# SAOUHSC_00284 (5'-nucleotidase, lipoprotein e(P4) family) in Staphylococcus aureus

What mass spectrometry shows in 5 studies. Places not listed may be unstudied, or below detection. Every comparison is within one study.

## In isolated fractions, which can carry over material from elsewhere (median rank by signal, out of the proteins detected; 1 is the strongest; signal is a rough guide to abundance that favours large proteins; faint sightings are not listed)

- cultured cells, cell surface — #77 of 750 (1 study)

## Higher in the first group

- Staphylococcus aureus cultures exposed to acidic DMEM | stp deletion vs wild type | 1.6× (n=4)
- ciprofloxacin-resistant Staphylococcus aureus (strain NCTC 8325 background) | A549 cell infection environment vs TSB medium | 3.2× (n=3)
- ciprofloxacin-sensitive Staphylococcus aureus (strain NCTC 8325 background) | A549 cell infection environment vs TSB medium | 2.5× (n=3)
- Staphylococcus aureus USA300 JE2 strains grown in Mueller-Hinton broth | monensin-resistant mutant 2 vs susceptible parent strain | 1.7× (n=2)
- Staphylococcus aureus USA300 JE2 strains grown in Mueller-Hinton broth | monensin-resistant mutant 3 vs susceptible parent strain | 1.9× (n=2)
- Staphylococcus aureus USA300 JE2 strains grown in Mueller-Hinton broth | monensin-resistant mutant 4 vs susceptible parent strain | 2.3× (n=2)

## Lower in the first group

- ciprofloxacin-resistant Staphylococcus aureus (strain NCTC 8325 background) vs ciprofloxacin-sensitive Staphylococcus aureus (strain NCTC 8325 background) | ciprofloxacin-resistant vs ciprofloxacin-sensitive strain, both in TSB medium | 1.5× (n=3)
- Staphylococcus aureus NCTC 8325 cultures in exponential growth phase | 3.13 µM I16 vs DMSO, exponential phase | 4.1× (n=3)

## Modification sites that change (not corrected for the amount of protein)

- S44 phosphorylation (Q2G170): Staphylococcus aureus NCTC 8325 cells | acidic pH 5.5 vs pH 7.4, wild type | 6.3× higher (n=4)